# SAOUHSC_01049, Spermidine/putrescine ABC transporter, spermidine/putrescine-binding protein, putative, Staphylococcus aureus [Q2G2A8]

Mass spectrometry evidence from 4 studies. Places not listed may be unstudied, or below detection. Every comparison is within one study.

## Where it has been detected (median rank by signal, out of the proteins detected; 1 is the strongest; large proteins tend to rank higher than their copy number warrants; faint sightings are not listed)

- cultured cells	no. 970 of 1400 (3 studies, 660 to 1000)

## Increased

- ciprofloxacin-resistant Staphylococcus aureus (strain NCTC 8325 background) vs ciprofloxacin-sensitive Staphylococcus aureus (strain NCTC 8325 background); ciprofloxacin-resistant vs ciprofloxacin-sensitive strain, both in TSB medium: 1.6-fold (n=3)
- Staphylococcus aureus USA300 JE2 strains grown in Mueller-Hinton broth; monensin-resistant mutant 1 vs susceptible parent strain: 1.4-fold (n=2)